## SM 20:0;O2

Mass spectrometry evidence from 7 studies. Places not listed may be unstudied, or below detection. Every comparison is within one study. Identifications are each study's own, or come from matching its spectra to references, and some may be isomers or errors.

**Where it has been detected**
• liver (Mus musculus); 3 studies
• epididymal adipose tissue (Mus musculus); 1 study
• cerebral cortex (Mus musculus); 1 study
• skeletal muscle (Mus musculus); 1 study
• entorhinal cortex (Mus musculus); 1 study
• primary visual cortex (Mus musculus); 1 study
• retina (Mus musculus); 1 study
• choroid/RPE (Mus musculus); 1 study

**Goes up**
• plasma of male Sprague-Dawley rats; isoproterenol-induced myocardial ischemia vs control: 1.8-fold (n=6)
• liver of adult male C57BL/6J mice; high fat diet vs low fat diet, both with vehicle: 1.8-fold (n=10)

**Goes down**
• liver of male C57BL/6J mice; aged (112 weeks) vs young (8 weeks): 1.5-fold (n=5)